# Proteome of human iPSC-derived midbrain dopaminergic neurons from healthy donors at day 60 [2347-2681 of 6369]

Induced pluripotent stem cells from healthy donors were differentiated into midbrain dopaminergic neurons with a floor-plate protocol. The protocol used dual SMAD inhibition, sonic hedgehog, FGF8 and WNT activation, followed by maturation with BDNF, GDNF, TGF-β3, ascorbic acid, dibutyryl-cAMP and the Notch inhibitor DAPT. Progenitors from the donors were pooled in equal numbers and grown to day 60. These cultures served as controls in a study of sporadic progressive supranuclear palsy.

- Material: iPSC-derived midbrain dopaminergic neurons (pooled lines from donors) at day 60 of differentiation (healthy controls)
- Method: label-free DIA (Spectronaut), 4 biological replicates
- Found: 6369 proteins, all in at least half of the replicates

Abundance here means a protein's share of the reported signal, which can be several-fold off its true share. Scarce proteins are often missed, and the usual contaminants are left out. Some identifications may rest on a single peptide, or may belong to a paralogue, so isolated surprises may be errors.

Protein unc-45 homolog A (UNC45A) [Q9H3U1]: 61 ppm; Lysophospholipid acyltransferase 5 (LPCAT3) [Q6P1A2]: 61 ppm; Synaptosomal-associated protein 29 (SNAP29) [O95721]: 60 ppm; Protein phosphatase 1B (PPM1B) [O75688]: 60 ppm; Serine/threonine-protein phosphatase 2A 56 kDa regulatory subunit epsilon isoform (PPP2R5E) [Q16537]: 60 ppm; Stromal membrane-associated protein 2 (SMAP2) [Q8WU79]: 60 ppm; Small ribosomal subunit protein uS15m (MRPS15) [P82914]: 60 ppm; Cytoplasmic dynein 2 heavy chain 1 (DYNC2H1) [Q8NCM8]: 60 ppm; Far upstream element-binding protein 3 (FUBP3) [Q96I24]: 60 ppm; GPI-anchor transamidase component GPAA1 (GPAA1) [O43292]: 60 ppm; Lipoma-preferred partner (LPP) [Q93052]: 60 ppm; ABC-type organic anion transporter ABCA8 (ABCA8) [O94911]: 60 ppm; RNA-binding protein 12 (RBM12) [Q9NTZ6]: 60 ppm; Putative peptidyl-tRNA hydrolase PTRHD1 (PTRHD1) [Q6GMV3]: 60 ppm; Histone-lysine N-methyltransferase 2C (KMT2C) [Q8NEZ4]: 60 ppm; Ras-related protein R-Ras (RRAS) [P10301]: 60 ppm; Hydroxysteroid dehydrogenase-like protein 2 (HSDL2) [Q6YN16]: 60 ppm; MOB-like protein phocein (MOB4) [Q9Y3A3]: 60 ppm; Neurabin-2 (PPP1R9B) [Q96SB3]: 60 ppm; Signal recognition particle subunit SRP72 (SRP72) [O76094]: 59 ppm; Vesicle transport through interaction with t-SNAREs homolog 1A (VTI1A) [Q96AJ9]: 59 ppm; RUN domain-containing protein 3A (RUNDC3A) [Q59EK9]: 59 ppm; Serine/arginine-rich splicing factor 6 (SRSF6) [Q13247]: 59 ppm; Charged multivesicular body protein 6 (CHMP6) [Q96FZ7]: 59 ppm; D-beta-hydroxybutyrate dehydrogenase, mitochondrial (BDH1) [Q02338]: 59 ppm; Splicing factor 3A subunit 2 (SF3A2) [Q15428]: 59 ppm.
Septin-8 (SEPTIN8) [Q92599]: 59 ppm; Non-histone chromosomal protein HMG-14 (HMGN1) [P05114]: 59 ppm; Sodium/hydrogen exchanger 6 (SLC9A6) [Q92581]: 59 ppm; Large ribosomal subunit protein uL24 (RPL26) [P61254]: 59 ppm; Superkiller complex protein 3 (SKIC3) [Q6PGP7]: 59 ppm; NAD(+) hydrolase SARM1 (SARM1) [Q6SZW1]: 59 ppm; Casein kinase II subunit alpha' (CSNK2A2) [P19784]: 59 ppm; KN motif and ankyrin repeat domain-containing protein 4 (KANK4) [Q5T7N3]: 59 ppm; Partner of Y14 and mago (PYM1) [Q9BRP8]: 59 ppm; Sorting and assembly machinery component 50 homolog (SAMM50) [Q9Y512]: 59 ppm; Ferrochelatase, mitochondrial (FECH) [P22830]: 59 ppm; Pre-B-cell leukemia transcription factor 4 (PBX4) [Q9BYU1]: 59 ppm; Protein disulfide isomerase CRELD2 (CRELD2) [Q6UXH1]: 59 ppm; DNA helicase MCM9 (MCM9) [Q9NXL9]: 59 ppm; Syntaxin-5 (STX5) [Q13190]: 59 ppm; Phosphatidylinositol 5-phosphate 4-kinase type-2 gamma (PIP4K2C) [Q8TBX8]: 59 ppm; Leptin receptor overlapping transcript-like 1 (LEPROTL1) [O95214]: 59 ppm; Phosphomannomutase 1 (PMM1) [Q92871]: 59 ppm; Retrotransposon Gag-like protein 8A (RTL8A) [Q9BWD3]: 59 ppm; Haloacid dehalogenase-like hydrolase domain-containing protein 2 (HDHD2) [Q9H0R4]: 59 ppm; Insulin-degrading enzyme (IDE) [P14735]: 59 ppm; Histone H2A type 2-B (H2AC21) [Q8IUE6]: 59 ppm; Cytochrome b5 (CYB5A) [P00167]: 58 ppm; FYN-binding protein 2 (FYB2) [Q5VWT5]: 58 ppm; Sialin (SLC17A5) [Q9NRA2]: 58 ppm; Epithelial cell adhesion molecule (EPCAM) [P16422]: 58 ppm.
Glutathione S-transferase A4 (GSTA4) [O15217]: 58 ppm; Kinesin-like protein KIF7 (KIF7) [Q2M1P5]: 58 ppm; Receptor expression-enhancing protein 1 (REEP1) [Q9H902]: 58 ppm; Rho GTPase-activating protein 35 (ARHGAP35) [Q9NRY4]: 58 ppm; Dolichyl-diphosphooligosaccharide--protein glycosyltransferase subunit STT3B (STT3B) [Q8TCJ2]: 58 ppm; Transcription elongation factor A protein-like 5 (TCEAL5) [Q5H9L2]: 58 ppm; DnaJ homolog subfamily C member 10 (DNAJC10) [Q8IXB1]: 58 ppm; SPRY domain-containing protein 4 (SPRYD4) [Q8WW59]: 58 ppm; ELMO domain-containing protein 2 (ELMOD2) [Q8IZ81]: 58 ppm; Synaptopodin (SYNPO) [Q8N3V7]: 58 ppm; Cytochrome c oxidase subunit 6A1, mitochondrial (COX6A1) [P12074]: 58 ppm; Trafficking protein particle complex subunit 1 (TRAPPC1) [Q9Y5R8]: 58 ppm; Long-chain-fatty-acid--CoA ligase 1 (ACSL1) [P33121]: 58 ppm; Large ribosomal subunit protein mL50 (MRPL50) [Q8N5N7]: 58 ppm; Glutamate--cysteine ligase catalytic subunit (GCLC) [P48506]: 58 ppm; Corrinoid adenosyltransferase MMAB (MMAB) [Q96EY8]: 58 ppm; Serine/threonine-protein phosphatase 2A 56 kDa regulatory subunit beta isoform (PPP2R5B) [Q15173]: 58 ppm; EF-hand domain-containing protein D2 (EFHD2) [Q96C19]: 58 ppm; Methylsterol monooxygenase 1 (MSMO1) [Q15800]: 58 ppm; Histone-lysine N-methyltransferase SETD7 (SETD7) [Q8WTS6]: 57 ppm; Syndecan-2 (SDC2) [P34741]: 57 ppm; NADH dehydrogenase [ubiquinone] 1 alpha subcomplex subunit 2 (NDUFA2) [O43678]: 57 ppm; Calcium/calmodulin-dependent protein kinase type II subunit gamma (CAMK2G) [Q13555]: 57 ppm; CCA tRNA nucleotidyltransferase 1, mitochondrial (TRNT1) [Q96Q11]: 57 ppm; Mitochondrial carrier homolog 1 (MTCH1) [Q9NZJ7]: 57 ppm; NADH dehydrogenase [ubiquinone] 1 subunit C2 (NDUFC2) [O95298]: 57 ppm.
5-hydroxymethyl-dUMP N-hydrolase (DNPH1) [O43598]: 57 ppm; Amyloid beta precursor like protein 2 (APLP2) [Q06481]: 57 ppm; Zinc transporter ZIP6 (SLC39A6) [Q13433]: 57 ppm; Derlin-1 (DERL1) [Q9BUN8]: 57 ppm; Serine/threonine-protein kinase MRCK beta (CDC42BPB) [Q9Y5S2]: 57 ppm; Ras-related protein Rab-8A (RAB8A) [P61006]: 57 ppm; COP9 signalosome complex subunit 7b (COPS7B) [Q9H9Q2]: 57 ppm; Leucine-rich repeat transmembrane neuronal protein 3 (LRRTM3) [Q86VH5]: 57 ppm; C-Jun-amino-terminal kinase-interacting protein 4 (SPAG9) [O60271]: 57 ppm; Ceramide synthase 1 (CERS1) [P27544]: 57 ppm; NADH dehydrogenase [ubiquinone] iron-sulfur protein 6, mitochondrial (NDUFS6) [O75380]: 57 ppm; Integrin alpha-2 (ITGA2) [P17301]: 57 ppm; Endoplasmic reticulum-Golgi intermediate compartment protein 3 (ERGIC3) [Q9Y282]: 57 ppm; Talin-2 (TLN2) [Q9Y4G6]: 57 ppm; DnaJ homolog subfamily C member 7 (DNAJC7) [Q99615]: 57 ppm; AP-3 complex subunit beta-2 (AP3B2) [Q13367]: 57 ppm; Carnitine O-palmitoyltransferase 2, mitochondrial (CPT2) [P23786]: 57 ppm; Superkiller complex protein 8 (SKIC8) [Q9GZS3]: 57 ppm; Exportin-7 (XPO7) [Q9UIA9]: 57 ppm; C-terminal-binding protein 2 (CTBP2) [P56545]: 57 ppm; Protein DEK (DEK) [P35659]: 57 ppm; Serine/threonine-protein kinase MRCK alpha (CDC42BPA) [Q5VT25]: 56 ppm; DNA-directed RNA polymerase II subunit RPB3 (POLR2C) [P19387]: 56 ppm; Ras-related protein Rab-44 (RAB44) [Q7Z6P3]: 56 ppm; Heterogeneous nuclear ribonucleoprotein L-like (HNRNPLL) [Q8WVV9]: 56 ppm; Guanine nucleotide exchange factor MSS4 (RABIF) [P47224]: 56 ppm.
Serine/arginine-rich splicing factor 11 (SRSF11) [Q05519]: 56 ppm; Signal transducing adapter molecule 2 (STAM2) [O75886]: 56 ppm; Vacuolar protein sorting-associated protein 18 homolog (VPS18) [Q9P253]: 56 ppm; Intraflagellar transport protein 27 homolog (IFT27) [Q9BW83]: 56 ppm; Coatomer subunit gamma-2 (COPG2) [Q9UBF2]: 56 ppm; Exocyst complex component 1 (EXOC1) [Q9NV70]: 56 ppm; Cullin-5 (CUL5) [Q93034]: 56 ppm; Small ribosomal subunit protein mS35 (MRPS35) [P82673]: 56 ppm; CD99 antigen-like protein 2 (CD99L2) [Q8TCZ2]: 56 ppm; Lysophosphatidylserine lipase ABHD12 (ABHD12) [Q8N2K0]: 56 ppm; Glycogenin-1 (GYG1) [P46976]: 56 ppm; Unconventional myosin-XVIIIa (MYO18A) [Q92614]: 56 ppm; Glutaryl-CoA dehydrogenase, mitochondrial (GCDH) [Q92947]: 56 ppm; Dolichol-phosphate mannosyltransferase subunit 3 (DPM3) [Q9P2X0]: 56 ppm; Long-chain fatty acid transport protein 2 (SLC27A2) [O14975]: 56 ppm; Delta-1-pyrroline-5-carboxylate dehydrogenase, mitochondrial (ALDH4A1) [P30038]: 56 ppm; Presequence protease, mitochondrial (PITRM1) [Q5JRX3]: 56 ppm; Protein disulfide-isomerase TMX3 (TMX3) [Q96JJ7]: 56 ppm; PAT complex subunit CCDC47 (CCDC47) [Q96A33]: 56 ppm; Alpha-1-antichymotrypsin (SERPINA3) [P01011]: 56 ppm; Transmembrane protein 184C (TMEM184C) [Q9NVA4]: 56 ppm; Glycogen synthase kinase-3 alpha (GSK3A) [P49840]: 56 ppm; Syntaxin-6 (STX6) [O43752]: 56 ppm; Iron-sulfur cluster assembly enzyme ISCU (ISCU) [Q9H1K1]: 56 ppm; NAD kinase 2, mitochondrial (NADK2) [Q4G0N4]: 56 ppm; Neurotrophin-3 (NTF3) [P20783]: 56 ppm.
Actin-binding LIM protein 1 (ABLIM1) [O14639]: 56 ppm; Protein LSM14 homolog B (LSM14B) [Q9BX40]: 56 ppm; Phosphatidylserine lipase ABHD16A (ABHD16A) [O95870]: 56 ppm; Microfibrillar-associated protein 2 (MFAP2) [P55001]: 55 ppm; Chaperone Ric-8B (RIC8B) [Q9NVN3]: 55 ppm; Protein phosphatase 1E (PPM1E) [Q8WY54]: 55 ppm; 5'-AMP-activated protein kinase subunit gamma-1 (PRKAG1) [P54619]: 55 ppm; Histone H1.10 (H1-10) [Q92522]: 55 ppm; Galactose mutarotase (GALM) [Q96C23]: 55 ppm; Extracellular sulfatase Sulf-2 (SULF2) [Q8IWU5]: 55 ppm; Histone deacetylase 1 (HDAC1) [Q13547]: 55 ppm; Small ribosomal subunit protein mS23 (MRPS23) [Q9Y3D9]: 55 ppm; 4'-phosphopantetheine phosphatase (PANK4) [Q9NVE7]: 55 ppm; Methylglutaconyl-CoA hydratase, mitochondrial (AUH) [Q13825]: 55 ppm; Tether containing UBX domain for GLUT4 (ASPSCR1) [Q9BZE9]: 55 ppm; Vacuolar protein sorting-associated protein 16 homolog (VPS16) [Q9H269]: 55 ppm; Deoxynucleoside triphosphate triphosphohydrolase SAMHD1 (SAMHD1) [Q9Y3Z3]: 55 ppm; Nidogen-2 (NID2) [Q14112]: 55 ppm; Growth factor receptor-bound protein 7 (GRB7) [Q14451]: 55 ppm; Thioredoxin, mitochondrial (TXN2) [Q99757]: 55 ppm; Golgi-associated PDZ and coiled-coil motif-containing protein (GOPC) [Q9HD26]: 55 ppm; Mevalonate kinase (MVK) [Q03426]: 55 ppm; SH3-containing GRB2-like protein 3-interacting protein 1 (SGIP1) [Q9BQI5]: 55 ppm; RUS family member 1 (RUSF1) [Q96GQ5]: 55 ppm; Cilia- and flagella-associated protein 20 (CFAP20) [Q9Y6A4]: 55 ppm; Thyroid hormone receptor-associated protein 3 (THRAP3) [Q9Y2W1]: 55 ppm.
Mitochondrial import receptor subunit TOM40 homolog (TOMM40) [O96008]: 55 ppm; UPF0696 protein C11orf68 (C11orf68) [Q9H3H3]: 55 ppm; Neurexin-1 (NRXN1) [Q9ULB1]: 55 ppm; Small ribosomal subunit protein mS26 (MRPS26) [Q9BYN8]: 55 ppm; Echinoderm microtubule-associated protein-like 2 (EML2) [O95834]: 55 ppm; TATA element modulatory factor (TMF1) [P82094]: 55 ppm; Protein LSM12 (LSM12) [Q3MHD2]: 55 ppm; Inhibitor of nuclear factor kappa-B kinase-interacting protein (IKBIP) [Q70UQ0]: 55 ppm; Copine-1 (CPNE1) [Q99829]: 55 ppm; 3-beta-hydroxysteroid-Delta(8),Delta(7)-isomerase (EBP) [Q15125]: 55 ppm; Guanine nucleotide-binding protein G(z) subunit alpha (GNAZ) [P19086]: 55 ppm; Deoxycytidylate deaminase (DCTD) [P32321]: 55 ppm; Actin nucleation-promoting factor WASL (WASL) [O00401]: 55 ppm; Protein transport protein Sec16A (SEC16A) [O15027]: 55 ppm; MICOS complex subunit MIC13 (MICOS13) [Q5XKP0]: 55 ppm; NADP-dependent malic enzyme, mitochondrial (ME3) [Q16798]: 55 ppm; Unconventional myosin-Ib (MYO1B) [O43795]: 55 ppm; NADH dehydrogenase [ubiquinone] 1 alpha subcomplex subunit 6 (NDUFA6) [P56556]: 55 ppm; Guanine nucleotide-binding protein G(I)/G(S)/G(O) subunit gamma-4 (GNG4) [P50150]: 54 ppm; Mannose-P-dolichol utilization defect 1 protein (MPDU1) [O75352]: 54 ppm; Rab3 GTPase-activating protein catalytic subunit (RAB3GAP1) [Q15042]: 54 ppm; 1-phosphatidylinositol 4,5-bisphosphate phosphodiesterase gamma-1 (PLCG1) [P19174]: 54 ppm; Transcription factor RFX3 (RFX3) [P48380]: 54 ppm; Protein FAM241B (FAM241B) [Q96D05]: 54 ppm; Peptidyl-prolyl cis-trans isomerase-like 4 (PPIL4) [Q8WUA2]: 54 ppm; Golgi membrane protein 1 (GOLM1) [Q8NBJ4]: 54 ppm.
Flotillin-2 (FLOT2) [Q14254]: 54 ppm; Transmembrane protein 201 (TMEM201) [Q5SNT2]: 54 ppm; Microfibril-associated glycoprotein 4 (MFAP4) [P55083]: 54 ppm; WD40 repeat-containing protein SMU1 (SMU1) [Q2TAY7]: 54 ppm; Helicase MOV-10 (MOV10) [Q9HCE1]: 54 ppm; Glypican-2 (GPC2) [Q8N158]: 54 ppm; Beta-1,4-glucuronyltransferase 1 (B4GAT1) [O43505]: 54 ppm; Rab GTPase-binding effector protein 1 (RABEP1) [Q15276]: 54 ppm; Neutral amino acid transporter B(0) (SLC1A5) [Q15758]: 54 ppm; Leucine-rich repeat flightless-interacting protein 1 (LRRFIP1) [Q32MZ4]: 54 ppm; RUN and FYVE domain-containing protein 2 (RUFY2) [Q8WXA3]: 54 ppm; AP-3 complex subunit delta-1 (AP3D1) [O14617]: 54 ppm; Nucleoprotein TPR (TPR) [P12270]: 54 ppm; Ras-related protein Ral-B (RALB) [P11234]: 54 ppm; Protein DPCD (DPCD) [Q9BVM2]: 53 ppm; Polypeptide N-acetylgalactosaminyltransferase 16 (GALNT16) [Q8N428]: 53 ppm; Large ribosomal subunit protein bL21m (MRPL21) [Q7Z2W9]: 53 ppm; Cytochrome b-c1 complex subunit 8 (UQCRQ) [O14949]: 53 ppm; Mitofusin-2 (MFN2) [O95140]: 53 ppm; Vesicle-associated membrane protein 7 (VAMP7) [P51809]: 53 ppm; Corticoliberin (CRH) [P06850]: 53 ppm; Large ribosomal subunit protein eL42 (RPL36A) [P83881]: 53 ppm; LIM and cysteine-rich domains protein 1 (LMCD1) [Q9NZU5]: 53 ppm; Amyloid beta precursor protein binding family B member 1 (APBB1) [O00213]: 53 ppm; Glycogen phosphorylase, liver form (PYGL) [P06737]: 53 ppm; Long-chain fatty acid transport protein 4 (SLC27A4) [Q6P1M0]: 53 ppm.
Synapsin-3 (SYN3) [O14994]: 53 ppm; Lactadherin (MFGE8) [Q08431]: 53 ppm; UBX domain-containing protein 1 (UBXN1) [Q04323]: 53 ppm; TGF-beta-activated kinase 1 and MAP3K7-binding protein 1 (TAB1) [Q15750]: 53 ppm; E3 ubiquitin-protein ligase LRSAM1 (LRSAM1) [Q6UWE0]: 53 ppm; Leucyl-cystinyl aminopeptidase (LNPEP) [Q9UIQ6]: 53 ppm; Inter-alpha-trypsin inhibitor heavy chain H5 (ITIH5) [Q86UX2]: 53 ppm; Polyglutamine-binding protein 1 (PQBP1) [O60828]: 53 ppm; Ras GTPase-activating-like protein IQGAP2 (IQGAP2) [Q13576]: 53 ppm; Tubulin beta-8 chain (TUBB8) [Q3ZCM7]: 53 ppm; Oxidation resistance protein 1 (OXR1) [Q8N573]: 53 ppm; Complement decay-accelerating factor (CD55) [P08174]: 53 ppm; Synaptotagmin-5 (SYT5) [O00445]: 53 ppm; Nuclear cap-binding protein subunit 1 (NCBP1) [Q09161]: 53 ppm; H(+)/Cl(-) exchange transporter 6 (CLCN6) [P51797]: 53 ppm; MAP7 domain-containing protein 1 (MAP7D1) [Q3KQU3]: 53 ppm; Cytochrome c oxidase assembly protein COX20, mitochondrial (COX20) [Q5RI15]: 53 ppm; AH receptor-interacting protein (AIP) [O00170]: 53 ppm; Programmed cell death protein 10 (PDCD10) [Q9BUL8]: 53 ppm; Sigma non-opioid intracellular receptor 1 (SIGMAR1) [Q99720]: 53 ppm; Aspartyl aminopeptidase (DNPEP) [Q9ULA0]: 53 ppm; Peptidyl-prolyl cis-trans isomerase NIMA-interacting 4 (PIN4) [Q9Y237]: 53 ppm; U2 small nuclear ribonucleoprotein B'' (SNRPB2) [P08579]: 53 ppm; Bifunctional methylenetetrahydrofolate dehydrogenase/cyclohydrolase, mitochondrial (MTHFD2) [P13995]: 53 ppm; Acetyl-coenzyme A synthetase, cytoplasmic (ACSS2) [Q9NR19]: 53 ppm; 1,4-alpha-glucan-branching enzyme (GBE1) [Q04446]: 52 ppm.
Inositol polyphosphate-4-phosphatase type I A (INPP4A) [Q96PE3]: 52 ppm; TRPM8 channel-associated factor 1 (TCAF1) [Q9Y4C2]: 52 ppm; NAD-dependent protein deacetylase sirtuin-2 (SIRT2) [Q8IXJ6]: 52 ppm; Stromal cell-derived factor 2 (SDF2) [Q99470]: 52 ppm; ATPase family AAA domain-containing protein 3A (ATAD3A) [Q9NVI7]: 52 ppm; Transmembrane protein 119 (TMEM119) [Q4V9L6]: 52 ppm; Nucleoside diphosphate phosphatase ENTPD5 (ENTPD5) [O75356]: 52 ppm; Monofunctional C1-tetrahydrofolate synthase, mitochondrial (MTHFD1L) [Q6UB35]: 52 ppm; PDZ and LIM domain protein 5 (PDLIM5) [Q96HC4]: 52 ppm; Small ribosomal subunit protein uS10m (MRPS10) [P82664]: 52 ppm; Casein kinase I isoform delta (CSNK1D/CSNK1E) [P48730]: 52 ppm; Roundabout homolog 1 (ROBO1) [Q9Y6N7]: 52 ppm; Protein O-mannosyl-transferase TMTC4 (TMTC4) [Q5T4D3]: 52 ppm; Tripartite motif-containing protein 3 (TRIM3) [O75382]: 52 ppm; Nucleoside diphosphate kinase 3 (NME3) [Q13232]: 52 ppm; Ribonuclease T2 (RNASET2) [O00584]: 52 ppm; Protein phosphatase 1 regulatory subunit 21 (PPP1R21) [Q6ZMI0]: 52 ppm; DNA-directed RNA polymerases I, II, and III subunit RPABC3 (POLR2H) [P52434]: 52 ppm; Actin-like protein 6A (ACTL6A) [O96019]: 52 ppm; Integral membrane protein 2C (ITM2C) [Q9NQX7]: 51 ppm; MICOS complex subunit MIC10 (MICOS10) [Q5TGZ0]: 51 ppm; Catalase (CAT) [P04040]: 51 ppm; Signal recognition particle receptor subunit alpha (SRPRA) [P08240]: 51 ppm; WASH complex subunit 5 (WASHC5) [Q12768]: 51 ppm; Vacuolar protein sorting-associated protein 4B (VPS4B) [O75351]: 51 ppm; Transmembrane prolyl 4-hydroxylase (P4HTM) [Q9NXG6]: 51 ppm.
ATP-binding cassette sub-family B member 6 (ABCB6) [Q9NP58]: 51 ppm; Exocyst complex component 5 (EXOC5) [O00471]: 51 ppm; Large ribosomal subunit protein uL29m (MRPL47) [Q9HD33]: 51 ppm; Armadillo repeat-containing protein 10 (ARMC10) [Q8N2F6]: 51 ppm; Thymosin beta-15A (TMSB15A/TMSB15B) [P0CG34]: 51 ppm; Probable cysteine--tRNA ligase, mitochondrial (CARS2) [Q9HA77]: 51 ppm; Neuronal membrane glycoprotein M6-b (GPM6B) [Q13491]: 51 ppm; sn-1-specific diacylglycerol lipase ABHD11 (ABHD11) [Q8NFV4]: 51 ppm; SPATS2-like protein (SPATS2L) [Q9NUQ6]: 51 ppm; Serine/threonine-protein kinase Nek9 (NEK9) [Q8TD19]: 51 ppm; Glutaredoxin-related protein 5, mitochondrial (GLRX5) [Q86SX6]: 51 ppm; Collagen alpha-1(IV) chain (COL4A1) [P02462]: 51 ppm; MRG/MORF4L-binding protein (MRGBP) [Q9NV56]: 51 ppm; Cytochrome b-c1 complex subunit Rieske, mitochondrial (UQCRFS1) [P47985]: 51 ppm; Thioredoxin-like protein 4A (TXNL4A) [P83876]: 51 ppm; TBC1 domain family member 17 (TBC1D17) [Q9HA65]: 51 ppm; Adenosylhomocysteinase 3 (AHCYL2) [Q96HN2]: 50 ppm; PHD finger protein 24 (PHF24) [Q9UPV7]: 50 ppm; Dolichyl-phosphate beta-glucosyltransferase (ALG5) [Q9Y673]: 50 ppm; Ras-related protein Rap-2b (RAP2B) [P61225]: 50 ppm; Steryl-sulfatase (STS) [P08842]: 50 ppm; Protein jagunal homolog 1 (JAGN1) [Q8N5M9]: 50 ppm; Lethal(2) giant larvae protein homolog 1 (LLGL1) [Q15334]: 50 ppm; NudC domain-containing protein 2 (NUDCD2) [Q8WVJ2]: 50 ppm; Large ribosomal subunit protein mL45 (MRPL45) [Q9BRJ2]: 50 ppm; Soluble lamin-associated protein of 75 kDa (FAM169A) [Q9Y6X4]: 50 ppm.
SEC14 domain and spectrin repeat-containing protein 1 (SESTD1) [Q86VW0]: 50 ppm; Inositol hexakisphosphate and diphosphoinositol-pentakisphosphate kinase 2 (PPIP5K2) [O43314]: 50 ppm; IgG receptor FcRn large subunit p51 (FCGRT) [P55899]: 50 ppm; Small ribosomal subunit protein uS19 (RPS15) [P62841]: 50 ppm; Thymocyte nuclear protein 1 (THYN1) [Q9P016]: 50 ppm; Hippocalcin-like protein 1 (HPCAL1) [P37235]: 50 ppm; Translation initiation factor eIF2B subunit epsilon (EIF2B5) [Q13144]: 50 ppm; COP9 signalosome complex subunit 7a (COPS7A) [Q9UBW8]: 50 ppm; Symplekin (SYMPK) [Q92797]: 50 ppm; Fructose-2,6-bisphosphatase TIGAR (TIGAR) [Q9NQ88]: 50 ppm; Ran-binding protein 6 (RANBP6) [O60518]: 50 ppm; Complement C1s subcomponent (C1S) [P09871]: 50 ppm; CUGBP Elav-like family member 1 (CELF1) [Q92879]: 50 ppm; cAMP-dependent protein kinase inhibitor gamma (PKIG) [Q9Y2B9]: 50 ppm; cAMP-dependent protein kinase inhibitor beta (PKIB) [Q9C010]: 50 ppm; Sodium channel regulatory subunit beta-3 (SCN3B) [Q9NY72]: 50 ppm; Collagen alpha-2(XI) chain (COL11A2) [P13942]: 50 ppm; Protein FAM50A (FAM50A) [Q14320]: 50 ppm; Haloacid dehalogenase-like hydrolase domain-containing protein 3 (HDHD3) [Q9BSH5]: 50 ppm; Nebulette (NEBL) [O76041]: 50 ppm; Tumor protein p53-inducible protein 11 (TP53I11) [O14683]: 50 ppm; Nuclease EXOG, mitochondrial (EXOG) [Q9Y2C4]: 50 ppm; Ankyrin repeat and MYND domain-containing protein 2 (ANKMY2) [Q8IV38]: 50 ppm; Afadin (AFDN) [P55196]: 50 ppm; Pre-mRNA-processing factor 6 (PRPF6) [O94906]: 50 ppm; Thimet oligopeptidase (THOP1) [P52888]: 50 ppm.
MICOS complex subunit MIC27 (APOOL) [Q6UXV4]: 49 ppm; UDP-glucose 4-epimerase (GALE) [Q14376]: 49 ppm; Sulfide:quinone oxidoreductase, mitochondrial (SQOR) [Q9Y6N5]: 49 ppm; Glutathione hydrolase 7 (GGT7) [Q9UJ14]: 49 ppm; Inositol 1,4,5-trisphosphate receptor-interacting protein-like 2 (ITPRIPL2) [Q3MIP1]: 49 ppm; Vitamin K epoxide reductase complex subunit 1-like protein 1 (VKORC1L1) [Q8N0U8]: 49 ppm; Mth938 domain-containing protein (AAMDC) [Q9H7C9]: 49 ppm; Sorting nexin-17 (SNX17) [Q15036]: 49 ppm; Protein phosphatase 1 regulatory subunit 12A (PPP1R12A) [O14974]: 49 ppm; Polyadenylate-binding protein-interacting protein 2 (PAIP2) [Q9BPZ3]: 49 ppm; Calcium load-activated calcium channel (TMCO1) [Q9UM00]: 49 ppm; Bcl-2-like protein 13 (BCL2L13) [Q9BXK5]: 49 ppm; NADH dehydrogenase [ubiquinone] 1 alpha subcomplex assembly factor 4 (NDUFAF4) [Q9P032]: 49 ppm; Insulin-like growth factor-binding protein 3 (IGFBP3) [P17936]: 49 ppm; Craniofacial development protein 1 (CFDP1) [Q9UEE9]: 49 ppm; Histone H2A.Z (H2AZ1/H2AZ2) [P0C0S5]: 49 ppm; Large ribosomal subunit protein uL13m (MRPL13) [Q9BYD1]: 49 ppm; G-protein-signaling modulator 1 (GPSM1) [Q86YR5]: 49 ppm; Exocyst complex component 6B (EXOC6B) [Q9Y2D4]: 49 ppm; C-Jun-amino-terminal kinase-interacting protein 3 (MAPK8IP3) [Q9UPT6]: 49 ppm; mRNA export factor RAE1 (RAE1) [P78406]: 49 ppm; Ran-binding protein 10 (RANBP10) [Q6VN20]: 49 ppm; Nuclear pore complex protein Nup205 (NUP205) [Q92621]: 49 ppm.